# Tripartite motif containing 47 (TRIM47) in Chlorocebus sabaeus

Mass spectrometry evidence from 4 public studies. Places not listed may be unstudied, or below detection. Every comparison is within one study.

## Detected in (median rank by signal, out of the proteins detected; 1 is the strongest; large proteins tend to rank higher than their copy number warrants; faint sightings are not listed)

• Vero E6 cells  #2100 of 5100 (2 studies, 900 to 3300)
• Vero E6 cells (Chlorocebus sabaeus with Severe acute respiratory syndrome coronavirus 2)  #2400 of 4400 (3 studies, 1400 to 3000)
• COS-7 cells  #3600 of 7900 (1 study)

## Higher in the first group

• SARS-CoV-2 infection (24 h) vs mock [Vero E6 African green monkey kidney cells]: 1.4-fold (n=3)